# Mmp11 (Stromelysin-3) in Mus musculus

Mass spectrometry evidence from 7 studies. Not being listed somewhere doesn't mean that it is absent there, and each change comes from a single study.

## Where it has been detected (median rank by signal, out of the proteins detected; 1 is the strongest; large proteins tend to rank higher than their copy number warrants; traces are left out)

* calvaria	no. 1200 of 4600 (1 study)
* lymph node fibroblastic reticular cells	no. 1100 of 2800 (1 study)
* forearm bone	no. 4500 of 6400 (1 study)
* ovary	no. 5300 of 7900 (1 study)
* visceral adipose tissue	no. 6100 of 8700 (1 study)

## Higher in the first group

* bleomycin-induced fibrosis at day 28 vs healthy day 0 — lung tissue of mice — 2.3x (n=4)

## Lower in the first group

* trametinib plus nintedanib (3 days) vs untreated — secreted proteins in concentrated culture supernatant of mouse 9091 pancreatic cancer cells — 1.8x (n=3)
* BB94 vs DMSO — conditioned medium of cultured pancreatic cancer cells derived from KPCP mouse tumors — 1.5x (n=3)